Putative serine/threonine protein kinase (MXAN_4841) in Myxococcus xanthus

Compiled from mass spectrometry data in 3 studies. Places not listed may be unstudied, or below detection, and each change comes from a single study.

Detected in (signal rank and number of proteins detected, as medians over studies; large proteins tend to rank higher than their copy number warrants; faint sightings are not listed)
• cultured cells [no. 1700 of 3500 (2 studies, 1400 to 2100)]

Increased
• ddiA deletion vs wild type, both treated with mitomycin C for 5 h [exponentially growing suspension cultures of Myxococcus xanthus DK1622 in CTT medium]: 1.8-fold (n=4)

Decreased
• mitomycin C (5 h) vs untreated [exponentially growing suspension cultures of Myxococcus xanthus DK1622 in CTT medium]: 2-fold (n=4)